== RHTO_03763 (Thioredoxin), Rhodotorula toruloides ==

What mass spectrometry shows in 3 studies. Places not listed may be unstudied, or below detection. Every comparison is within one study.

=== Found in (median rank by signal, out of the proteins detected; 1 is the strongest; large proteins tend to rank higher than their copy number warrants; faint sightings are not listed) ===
cultured cells  no. 220 of 2600 (2 studies, 180 to 260)

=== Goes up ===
Rhodotorula toruloides CBS 14 cells grown in batch bioreactor cultures under nitrogen limitation; xylose vs glucose as sole carbon source: 7.2x (n=3)
Rhodotorula toruloides cells grown on xylose in batch bioreactors; 120 h stationary phase vs 48 h exponential phase: 3x (n=3)
Rhodotorula toruloides cells grown on xylose in batch bioreactors; 168 h late stationary phase vs 48 h exponential phase: 3x (n=3)